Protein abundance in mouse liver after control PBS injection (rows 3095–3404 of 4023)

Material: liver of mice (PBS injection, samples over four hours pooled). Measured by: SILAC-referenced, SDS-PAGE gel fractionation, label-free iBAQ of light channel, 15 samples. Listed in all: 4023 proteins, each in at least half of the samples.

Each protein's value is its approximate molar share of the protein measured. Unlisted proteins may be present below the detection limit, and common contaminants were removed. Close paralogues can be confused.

Eif4e2 (Eukaryotic translation initiation factor 4E type 2): 2.1 ppm, detected in 13 of 15; Chmp2b (Charged multivesicular body protein 2b): 2.1 ppm, detected in 14 of 15; Dnaaf10 (Dynein axonemal assembly factor 10): 2.1 ppm, detected in 13 of 15; Grn (Progranulin): 2.1 ppm; Txndc9 (Thioredoxin domain-containing protein 9): 2.1 ppm, detected in 14 of 15; Sf3b1 (Splicing factor 3B subunit 1): 2.1 ppm; Parp3 (Protein mono-ADP-ribosyltransferase PARP3): 2.1 ppm, detected in 13 of 15; Hs1bp3 (HCLS1-binding protein 3): 2.1 ppm, detected in 9 of 15; Itpr1 (Inositol 1,4,5-trisphosphate-gated calcium channel ITPR1): 2.1 ppm; Poglut3 (Protein O-glucosyltransferase 3): 2.1 ppm; Gcc2 (GRIP and coiled-coil domain-containing protein 2): 2.1 ppm; Crk (Adapter molecule crk): 2.1 ppm, detected in 11 of 15; Dync1li2 (Cytoplasmic dynein 1 light intermediate chain 2): 2.1 ppm; Necab1 (N-terminal EF-hand calcium-binding protein 1): 2.1 ppm, detected in 13 of 15; Sumo1 (Small ubiquitin-related modifier 1): 2.1 ppm, detected in 14 of 15; Ctif (CBP80/20-dependent translation initiation factor): 2.1 ppm; Nptn (Neuroplastin): 2.1 ppm, detected in 14 of 15; Rufy3 (Protein RUFY3): 2.1 ppm; Bnip3 (BCL2/adenovirus E1B 19 kDa protein-interacting protein 3): 2.1 ppm, detected in 10 of 15; Ppp1r10 (Serine/threonine-protein phosphatase 1 regulatory subunit 10): 2.1 ppm; Zc3h11a (Zinc finger CCCH domain-containing protein 11A): 2.1 ppm; Cops7b (COP9 signalosome complex subunit 7b): 2.1 ppm; Slc25a46 (Mitochondrial outer membrane protein SLC25A46): 2 ppm, detected in 8 of 15; Nherf2 (Na(+)/H(+) exchange regulatory cofactor NHE-RF2): 2 ppm, detected in 11 of 15; Rbm27 (RNA-binding protein 27): 2 ppm; Tcf25 (Ribosome quality control complex subunit TCF25): 2 ppm, detected in 12 of 15.
Prpf4 (U4/U6 small nuclear ribonucleoprotein Prp4): 2 ppm, detected in 12 of 15; Ube2j2 (Ubiquitin-conjugating enzyme E2 J2): 2 ppm; Bag4 (BAG family molecular chaperone regulator 4): 2 ppm, detected in 9 of 15; Pop1 (Processing of 1, ribonuclease P/MRP family, (S. cerevisiae)): 2 ppm, detected in 13 of 15; Ctr9 (RNA polymerase-associated protein CTR9 homolog): 2 ppm, detected in 14 of 15; Sorbs1 (Sorbin and SH3 domain-containing protein 1): 2 ppm; Map7d1 (MAP7 domain-containing protein 1): 2 ppm; Tomm34 (Mitochondrial import receptor subunit TOM34): 2 ppm, detected in 13 of 15; Agrn (Agrin): 2 ppm, detected in 14 of 15; Tfb1m (Dimethyladenosine transferase 1, mitochondrial): 2 ppm; Strn (Striatin): 2 ppm; Selenop (Selenoprotein P): 2 ppm; Mcam (Cell surface glycoprotein MUC18): 2 ppm; Prkcd (Protein kinase C delta type): 2 ppm, detected in 14 of 15; Nup107 (Nuclear pore complex protein Nup107): 2 ppm; Cnot1 (CCR4-NOT transcription complex subunit 1): 2 ppm; Znf638 (Zinc finger protein 638): 2 ppm; Ptpn23 (Tyrosine-protein phosphatase non-receptor type 23): 2 ppm; Rnf20 (E3 ubiquitin-protein ligase BRE1A): 2 ppm; Nisch (Nischarin): 2 ppm, detected in 14 of 15; Tgoln1/Tgoln2 (Trans-Golgi network integral membrane protein 1): 2 ppm, detected in 14 of 15; Serpinb6b (NK13): 2 ppm, detected in 12 of 15; Agpat5 (1-acyl-sn-glycerol-3-phosphate acyltransferase epsilon): 2 ppm, detected in 13 of 15; Usp30 (Ubiquitin carboxyl-terminal hydrolase 30): 2 ppm, detected in 9 of 15; Arpin (Arpin): 2 ppm, detected in 10 of 15; Pip4k2c (Phosphatidylinositol 5-phosphate 4-kinase type-2 gamma): 2 ppm, detected in 12 of 15.
Ddx23 (Probable ATP-dependent RNA helicase DDX23): 2 ppm; Itgb2 (Integrin beta-2): 1.9 ppm; Elovl6 (Very long chain fatty acid elongase 6): 1.9 ppm; Alkbh5 (RNA demethylase ALKBH5): 1.9 ppm, detected in 12 of 15; Anxa8 (Annexin A8): 1.9 ppm, detected in 14 of 15; Edf1 (Endothelial differentiation-related factor 1): 1.9 ppm, detected in 9 of 15; Dio1 (Type I iodothyronine deiodinase): 1.9 ppm, detected in 13 of 15; Acot11 (Acyl-coenzyme A thioesterase 11): 1.9 ppm, detected in 13 of 15; Rcc1 (Regulator of chromosome condensation): 1.9 ppm, detected in 10 of 15; Arfgap3 (ADP-ribosylation factor GTPase-activating protein 3): 1.9 ppm, detected in 14 of 15; Itfg1 (T-cell immunomodulatory protein): 1.9 ppm, detected in 14 of 15; Eps15 (Epidermal growth factor receptor substrate 15): 1.9 ppm; Kng2 (HMW kininogen-II): 1.9 ppm; Cbx5 (Chromobox protein homolog 5): 1.9 ppm, detected in 14 of 15; Stam2 (Signal transducing adapter molecule 2): 1.9 ppm, detected in 13 of 15; Pfas (Phosphoribosylformylglycinamidine synthase): 1.9 ppm; Cog7 (Conserved oligomeric Golgi complex subunit 7): 1.9 ppm; Tgfbi (Transforming growth factor-beta-induced protein ig-h3): 1.9 ppm; Slc12a7 (Solute carrier family 12 member 7): 1.9 ppm; Gjb2 (Gap junction beta-2 protein): 1.9 ppm, detected in 13 of 15; Cdc40 (Pre-mRNA-processing factor 17): 1.9 ppm, detected in 13 of 15; Tmem43 (Transmembrane protein 43): 1.9 ppm, detected in 11 of 15; Septin8 (Septin-8): 1.9 ppm, detected in 13 of 15; Cyp2b19 (Cytochrome P450 2B19): 1.9 ppm, detected in 9 of 15; Nme1 (Nucleoside diphosphate kinase A): 1.9 ppm, detected in 13 of 15; Ipo11 (Importin-11): 1.9 ppm.
Pik3r4 (Phosphoinositide 3-kinase regulatory subunit 4): 1.9 ppm; Plxnd1 (Plexin-D1): 1.9 ppm; Mgat2 (Alpha-1,6-mannosyl-glycoprotein 2-beta-N-acetylglucosaminyltransferase): 1.9 ppm, detected in 14 of 15; Sun2 (SUN domain-containing protein 2): 1.9 ppm, detected in 11 of 15; Nup153 (Nuclear pore complex protein Nup153): 1.9 ppm; Clip1 (CAP-Gly domain-containing linker protein 1): 1.9 ppm; Tap1 (Antigen peptide transporter 1): 1.9 ppm, detected in 12 of 15; Cd163 (Scavenger receptor cysteine-rich type 1 protein M130): 1.9 ppm; Lsg1 (Large subunit GTPase 1 homolog): 1.9 ppm, detected in 13 of 15; Zfyve1 (Zinc finger FYVE domain-containing protein 1): 1.9 ppm; Ndufv3 (NADH dehydrogenase [ubiquinone] flavoprotein 3, mitochondrial): 1.8 ppm; Osbpl9 (Oxysterol-binding protein-related protein 9): 1.8 ppm; Hk1 (Hexokinase-1): 1.8 ppm, detected in 14 of 15; Tubg1 (Tubulin gamma-1 chain): 1.8 ppm, detected in 13 of 15; Itih3 (Inter-alpha-trypsin inhibitor heavy chain H3): 1.8 ppm, detected in 14 of 15; Arhgap17 (Rho GTPase-activating protein 17): 1.8 ppm; Cfhr2 (Complement factor H-related 2): 1.8 ppm; Pald1 (Paladin): 1.8 ppm, detected in 13 of 15; Ckmt2 (Creatine kinase S-type, mitochondrial): 1.8 ppm; Myh2 (Myosin-2): 1.8 ppm; Hnf1a (Hepatocyte nuclear factor 1-alpha): 1.8 ppm, detected in 14 of 15; Myo19 (Unconventional myosin-XIX): 1.8 ppm, detected in 11 of 15; Otud7b (OTU domain-containing protein 7B): 1.8 ppm, detected in 12 of 15; Pde3b (cGMP-inhibited 3',5'-cyclic phosphodiesterase 3B): 1.8 ppm, detected in 12 of 15; Actn2 (Alpha-actinin-2): 1.8 ppm; Akt2 (RAC-beta serine/threonine-protein kinase): 1.8 ppm, detected in 12 of 15.
Ppp1r14a (Protein phosphatase 1 regulatory subunit 14A): 1.8 ppm; Als2 (Alsin): 1.8 ppm; Naa40 (N-alpha-acetyltransferase 40): 1.8 ppm, detected in 12 of 15; Syne1 (Nesprin-1): 1.8 ppm; Txlng (Gamma-taxilin): 1.8 ppm; Fam136a (Protein FAM136A): 1.8 ppm, detected in 10 of 15; Cog1 (Conserved oligomeric Golgi complex subunit 1): 1.8 ppm; Arfgef1 (Brefeldin A-inhibited guanine nucleotide-exchange protein 1): 1.8 ppm; Chmp7 (Charged multivesicular body protein 7): 1.8 ppm, detected in 10 of 15; Grb14 (Growth factor receptor-bound protein 14): 1.8 ppm, detected in 9 of 15; Usp24 (Ubiquitin carboxyl-terminal hydrolase 24): 1.8 ppm; Efl1 (Elongation factor-like GTPase 1): 1.8 ppm; Dis3 (Exosome complex exonuclease RRP44): 1.8 ppm; Ythdf2 (YTH domain-containing family protein 2): 1.8 ppm; Degs1 (Sphingolipid delta(4)-desaturase DES1): 1.8 ppm, detected in 13 of 15; Nup37 (Nucleoporin Nup37): 1.7 ppm, detected in 9 of 15; Mapre2 (Microtubule-associated protein RP/EB family member 2): 1.7 ppm; Slc20a2 (Sodium-dependent phosphate transporter 2): 1.7 ppm, detected in 12 of 15; Exosc8 (Exosome complex component RRP43): 1.7 ppm, detected in 11 of 15; Grsf1 (G-rich sequence factor 1): 1.7 ppm, detected in 10 of 15; Spg21 (Maspardin): 1.7 ppm, detected in 13 of 15; Ppfibp1 (Liprin-beta-1): 1.7 ppm, detected in 14 of 15; Ilkap (Integrin-linked kinase-associated serine/threonine phosphatase 2C): 1.7 ppm; Pnpla8 (Calcium-independent phospholipase A2-gamma): 1.7 ppm; Usp19 (Ubiquitin carboxyl-terminal hydrolase 19): 1.7 ppm; Ppat (Amidophosphoribosyltransferase): 1.7 ppm, detected in 12 of 15.
Tom1 (Target of Myb1 membrane trafficking protein): 1.7 ppm, detected in 11 of 15; Abcd1 (ATP-binding cassette sub-family D member 1): 1.7 ppm, detected in 12 of 15; C1ra/C1rb (Complement C1r-A subcomponent): 1.7 ppm, detected in 14 of 15; Cog4 (Conserved oligomeric Golgi complex subunit 4): 1.7 ppm; Rps6ka1 (Ribosomal protein S6 kinase alpha-1): 1.7 ppm; Pwp1 (Periodic tryptophan protein 1 homolog): 1.7 ppm, detected in 13 of 15; Pdk1 ([Pyruvate dehydrogenase (acetyl-transferring)] kinase isozyme 1, mitochondrial): 1.7 ppm, detected in 13 of 15; Iqsec1 (IQ motif and SEC7 domain-containing protein 1): 1.7 ppm, detected in 13 of 15; Tbcd (Tubulin-specific chaperone D): 1.7 ppm; Smndc1 (Survival of motor neuron-related-splicing factor 30): 1.7 ppm, detected in 12 of 15; Fmr1 (Fragile X messenger ribonucleoprotein 1): 1.7 ppm; Hira (Protein HIRA): 1.6 ppm, detected in 11 of 15; Atg16l1 (Autophagy-related protein 16-1): 1.6 ppm, detected in 12 of 15; Ikbke (Inhibitor of nuclear factor kappa-B kinase subunit epsilon): 1.6 ppm, detected in 13 of 15; Larp1 (La-related protein 1): 1.6 ppm; Top3b (DNA topoisomerase 3-beta-1): 1.6 ppm; Nup205 (Nucleoporin 205): 1.6 ppm; Srsf4 (Serine/arginine-rich splicing factor 4): 1.6 ppm; Pla2g6 (85/88 kDa calcium-independent phospholipase A2): 1.6 ppm, detected in 13 of 15; Rsl24d1 (Probable ribosome biogenesis protein RLP24): 1.6 ppm, detected in 13 of 15; Gltp (Glycolipid transfer protein): 1.6 ppm; Gbp6 (Guanylate-binding protein 6): 1.6 ppm; Tnpo2 (Transportin-2): 1.6 ppm; Uap1l1 (UDP-N-acetylhexosamine pyrophosphorylase-like protein 1): 1.6 ppm, detected in 10 of 15; Arhgef1 (Rho guanine nucleotide exchange factor 1): 1.6 ppm, detected in 13 of 15; Ldlr (Low-density lipoprotein receptor): 1.6 ppm, detected in 11 of 15.
Oxct1 (Succinyl-CoA:3-ketoacid coenzyme A transferase 1, mitochondrial): 1.6 ppm; Tagap1/Cep43/Tagap (T-cell activation GTPase-activating protein 1): 1.6 ppm, detected in 14 of 15; Nid2 (Nidogen-2): 1.6 ppm; Akr1b10 (aldose reductase): 1.6 ppm; Rnps1 (RNA-binding protein with serine-rich domain 1): 1.6 ppm, detected in 11 of 15; Lxn (Latexin): 1.6 ppm, detected in 13 of 15; Rbm17 (Splicing factor 45): 1.6 ppm, detected in 11 of 15; Clec3b (Tetranectin): 1.6 ppm, detected in 12 of 15; Pum2 (Pumilio homolog 2): 1.6 ppm; Myo6 (Unconventional myosin-VI): 1.6 ppm; Vcpip1 (Deubiquitinating protein VCPIP1): 1.6 ppm; Map7 (Ensconsin): 1.6 ppm; Srrm2 (Serine/arginine repetitive matrix protein 2): 1.6 ppm; Acap2 (Arf-GAP with coiled-coil, ANK repeat and PH domain-containing protein 2): 1.5 ppm; Elmod2 (ELMO domain-containing protein 2): 1.5 ppm, detected in 14 of 15; Nup155 (Nuclear pore complex protein Nup155): 1.5 ppm, detected in 14 of 15; Dnajc2 (DnaJ homolog subfamily C member 2): 1.5 ppm, detected in 13 of 15; Aftph (Aftiphilin): 1.5 ppm, detected in 11 of 15; Nmt2 (Glycylpeptide N-tetradecanoyltransferase 2): 1.5 ppm, detected in 13 of 15; Scrib (Protein scribble homolog): 1.5 ppm; Trip11 (Thyroid hormone receptor interactor 11): 1.5 ppm; Upp2 (Uridine phosphorylase 2): 1.5 ppm, detected in 8 of 15; Ccar1 (Cell division cycle and apoptosis regulator protein 1): 1.5 ppm, detected in 13 of 15; Tdrd7 (Tudor domain-containing protein 7): 1.5 ppm, detected in 14 of 15; Oma1 (Metalloendopeptidase OMA1, mitochondrial): 1.5 ppm, detected in 14 of 15; Kif1b (Kinesin-like protein KIF1B): 1.5 ppm.
Arih1 (E3 ubiquitin-protein ligase ARIH1): 1.5 ppm, detected in 13 of 15; Baz1b (Tyrosine-protein kinase BAZ1B): 1.5 ppm; Slc4a4 (Electrogenic sodium bicarbonate cotransporter 1): 1.5 ppm; Parp12 (Protein mono-ADP-ribosyltransferase PARP12): 1.5 ppm, detected in 14 of 15; Exoc5 (Exocyst complex component 5): 1.5 ppm; Pank4 (4'-phosphopantetheine phosphatase): 1.5 ppm; Dapk1 (Death-associated protein kinase 1): 1.5 ppm; Sh3gl1 (Endophilin-A2): 1.5 ppm, detected in 13 of 15; Hook1 (Protein Hook homolog 1): 1.5 ppm; Kctd21 (BTB/POZ domain-containing protein KCTD21): 1.5 ppm; Cul4b (Cullin-4B): 1.5 ppm; C1galt1c1 (C1GALT1-specific chaperone 1): 1.5 ppm; Atad2b (ATPase family, AAA domain containing 2B): 1.5 ppm; Rfk (Riboflavin kinase): 1.5 ppm, detected in 13 of 15; Nup54 (Nuclear pore complex protein Nup54): 1.5 ppm, detected in 11 of 15; Gpx7 (Glutathione peroxidase 7): 1.5 ppm, detected in 14 of 15; Trappc8: 1.5 ppm; Sra1 (Steroid receptor RNA activator 1): 1.5 ppm, detected in 9 of 15; Stab1 (Stabilin-1): 1.5 ppm; Pde4dip (Myomegalin): 1.5 ppm; Bclaf1 (Bcl-2-associated transcription factor 1): 1.4 ppm; Ubfd1 (Ubiquitin domain-containing protein UBFD1): 1.4 ppm, detected in 12 of 15; Nudt9 (ADP-ribose pyrophosphatase, mitochondrial): 1.4 ppm, detected in 14 of 15; Itgb3 (Integrin beta-3): 1.4 ppm, detected in 13 of 15; Wdr91 (WD repeat-containing protein 91): 1.4 ppm, detected in 14 of 15; Phactr4 (Phosphatase and actin regulator 4): 1.4 ppm, detected in 13 of 15.
Arih2 (E3 ubiquitin-protein ligase ARIH2): 1.4 ppm, detected in 10 of 15; Mnat1 (CDK-activating kinase assembly factor MAT1): 1.4 ppm, detected in 12 of 15; Naaladl2 (N-acetylated alpha-linked acidic dipeptidase-like 2): 1.4 ppm; Lama2 (Laminin subunit alpha-2): 1.4 ppm; Phf3 (PHD finger protein 3): 1.4 ppm, detected in 13 of 15; Pank1 (Pantothenate kinase 1): 1.4 ppm, detected in 13 of 15; Mtor (Serine/threonine-protein kinase mTOR): 1.4 ppm; Pik3r1 (Phosphatidylinositol 3-kinase regulatory subunit alpha): 1.4 ppm, detected in 11 of 15; Mad1l1 (Mitotic spindle assembly checkpoint protein MAD1): 1.4 ppm, detected in 13 of 15; Sbf1 (Myotubularin-related protein 5): 1.4 ppm; Thnsl1 (Threonine synthase-like 1): 1.4 ppm, detected in 14 of 15; Rock1 (Rho-associated protein kinase 1): 1.4 ppm; Gpihbp1 (Glycosylphosphatidylinositol-anchored high density lipoprotein-binding protein 1): 1.4 ppm, detected in 11 of 15; Cog3 (Conserved oligomeric Golgi complex subunit 3): 1.4 ppm, detected in 13 of 15; St6gal1 (Beta-galactoside alpha-2,6-sialyltransferase 1): 1.4 ppm, detected in 10 of 15; Mocs2 (Molybdopterin synthase catalytic subunit): 1.4 ppm, detected in 11 of 15; Pggt1b (Geranylgeranyl transferase type-1 subunit beta): 1.4 ppm, detected in 9 of 15; Micu2 (Calcium uptake protein 2, mitochondrial): 1.4 ppm, detected in 11 of 15; Ninj1 (Ninjurin-1): 1.4 ppm, detected in 8 of 15; Nosip (Nitric oxide synthase-interacting protein): 1.4 ppm, detected in 9 of 15; Rheb (GTP-binding protein Rheb): 1.4 ppm, detected in 9 of 15; Ccdc134 (Coiled-coil domain-containing protein 134): 1.4 ppm, detected in 10 of 15; Lifr (Leukemia inhibitory factor receptor): 1.4 ppm; Naa16 (N-alpha-acetyltransferase 16, NatA auxiliary subunit): 1.4 ppm; Rasip1 (Ras-interacting protein 1): 1.4 ppm, detected in 14 of 15; Igkv8-27 (Immunoglobulin kappa chain variable 8-27): 1.4 ppm, detected in 8 of 15.
Pds5a (Sister chromatid cohesion protein PDS5 homolog A): 1.4 ppm; Nbas (Neuroblastoma amplified sequence): 1.4 ppm; Med12 (Mediator of RNA polymerase II transcription subunit 12): 1.4 ppm, detected in 14 of 15; Rpa1 (Replication protein A 70 kDa DNA-binding subunit): 1.4 ppm, detected in 14 of 15; Vps11 (Vacuolar protein sorting-associated protein 11 homolog): 1.4 ppm, detected in 12 of 15; C7 (Complement component C7): 1.4 ppm, detected in 12 of 15; Synrg (Synergin gamma): 1.4 ppm; Ahsa2 (Activator of 90 kDa heat shock protein ATPase homolog 2): 1.4 ppm, detected in 9 of 15; Nifk (MKI67 FHA domain-interacting nucleolar phosphoprotein): 1.3 ppm; P10404 (MLV-related proviral Env polyprotein): 1.3 ppm; Nup214 (Nuclear pore complex protein Nup214): 1.3 ppm; Cpsf1 (Cleavage and polyadenylation specificity factor subunit 1): 1.3 ppm, detected in 13 of 15; Ift25 (Intraflagellar transport protein 25 homolog): 1.3 ppm, detected in 8 of 15; Rhog (Rho-related GTP-binding protein RhoG): 1.3 ppm, detected in 13 of 15; Fam91a1 (Protein FAM91A1): 1.3 ppm, detected in 14 of 15; Zc3h14 (Zinc finger CCCH domain-containing protein 14): 1.3 ppm; Ptcd2 (Pentatricopeptide repeat-containing protein 2, mitochondrial): 1.3 ppm, detected in 10 of 15; Atp2b4 (Plasma membrane calcium-transporting ATPase 4): 1.3 ppm; Ptk2 (Focal adhesion kinase 1): 1.3 ppm, detected in 14 of 15; Enpp3 (Ectonucleotide pyrophosphatase/phosphodiesterase family member 3): 1.3 ppm; Ifi30 (Gamma-interferon-inducible lysosomal thiol reductase): 1.3 ppm, detected in 10 of 15; Mib1 (E3 ubiquitin-protein ligase MIB1): 1.3 ppm; Dst (Dystonin): 1.3 ppm; Dennd4a (DENN domain containing 4A): 1.3 ppm; Sec61b (Protein transport protein Sec61 subunit beta): 1.3 ppm, detected in 8 of 15; Fnbp1 (Formin-binding protein 1): 1.3 ppm, detected in 14 of 15.
Dnajc10 (DnaJ homolog subfamily C member 10): 1.3 ppm; Cox5b (Cytochrome c oxidase subunit 5B, mitochondrial): 1.3 ppm, detected in 11 of 15; Paxbp1 (PAX3- and PAX7-binding protein 1): 1.3 ppm; Cdh5 (Cadherin-5): 1.3 ppm, detected in 13 of 15; Dis3l2 (DIS3-like exonuclease 2): 1.3 ppm, detected in 14 of 15; Inpp5a (Inositol polyphosphate-5-phosphatase A): 1.3 ppm; Sp1 (Transcription factor Sp1): 1.3 ppm, detected in 10 of 15; Casp7 (Caspase-7): 1.3 ppm, detected in 12 of 15; Cyp2j6 (Cytochrome P450 2J6): 1.3 ppm, detected in 9 of 15; Ago2 (Protein argonaute-2): 1.3 ppm; Arhgap35 (Rho GTPase-activating protein 35): 1.3 ppm; Ttc9c (Tetratricopeptide repeat protein 9C): 1.3 ppm, detected in 9 of 15; Swap70 (Switch-associated protein 70): 1.3 ppm, detected in 14 of 15; Ube4b (Ubiquitin conjugation factor E4 B): 1.3 ppm; Vps37a (Vacuolar protein sorting-associated protein 37A): 1.3 ppm, detected in 11 of 15; Guf1 (Translation factor Guf1, mitochondrial): 1.3 ppm; Exoc8 (Exocyst complex component 8): 1.2 ppm, detected in 14 of 15; Pds5b (Sister chromatid cohesion protein PDS5 homolog B): 1.2 ppm; Tbc1d10a (TBC1 domain family member 10A): 1.2 ppm, detected in 9 of 15; Sub1 (Activated RNA polymerase II transcriptional coactivator p15): 1.2 ppm, detected in 11 of 15; Tnni2 (Troponin I, fast skeletal muscle): 1.2 ppm, detected in 14 of 15; Paf1 (RNA polymerase II-associated factor 1 homolog): 1.2 ppm, detected in 14 of 15; Trir (Telomerase RNA component interacting RNase): 1.2 ppm, detected in 9 of 15; Stx2 (Syntaxin-2): 1.2 ppm, detected in 10 of 15; Rps15a (Small ribosomal subunit protein uS8): 1.2 ppm, detected in 9 of 15; Dnajc5 (DnaJ homolog subfamily C member 5): 1.2 ppm, detected in 14 of 15.
Btk (Tyrosine-protein kinase BTK): 1.2 ppm, detected in 12 of 15; Luc7l (Putative RNA-binding protein Luc7-like 1): 1.2 ppm, detected in 13 of 15; Cdk13 (Cyclin-dependent kinase 13): 1.2 ppm, detected in 14 of 15; Hspa2 (Heat shock-related 70 kDa protein 2): 1.2 ppm; Asrgl1 (Isoaspartyl peptidase/L-asparaginase): 1.2 ppm, detected in 14 of 15; Mvb12a (Multivesicular body subunit 12A): 1.2 ppm, detected in 9 of 15; Ppm1l (Protein phosphatase 1L): 1.2 ppm, detected in 13 of 15; Gatad2b (Transcriptional repressor p66-beta): 1.2 ppm; Calcrl (Calcitonin gene-related peptide type 1 receptor): 1.2 ppm, detected in 11 of 15; Mon2 (Protein MON2 homolog): 1.2 ppm; Dmxl1 (DmX-like protein 1): 1.2 ppm; Gucy1b1 (Guanylate cyclase soluble subunit beta-1): 1.2 ppm, detected in 10 of 15; Polr2a (DNA-directed RNA polymerase II subunit RPB1): 1.2 ppm; Ltf (Lactotransferrin): 1.2 ppm, detected in 14 of 15; Golga4 (Golgin subfamily A member 4): 1.2 ppm; Klhdc4 (Kelch domain-containing protein 4): 1.2 ppm, detected in 13 of 15; Ablim3 (Actin-binding LIM protein 3): 1.2 ppm, detected in 13 of 15; Pgap1 (GPI inositol-deacylase): 1.2 ppm; Vps37b (Vacuolar protein sorting-associated protein 37B): 1.2 ppm, detected in 9 of 15; Slc25a17 (Peroxisomal membrane protein PMP34): 1.2 ppm, detected in 9 of 15; Sqstm1 (Sequestosome-1): 1.2 ppm, detected in 12 of 15; Itgb5 (Integrin beta-5): 1.2 ppm, detected in 13 of 15; Tex2 (Testis-expressed protein 2): 1.2 ppm; Avl9 (Late secretory pathway protein AVL9 homolog): 1.1 ppm, detected in 13 of 15.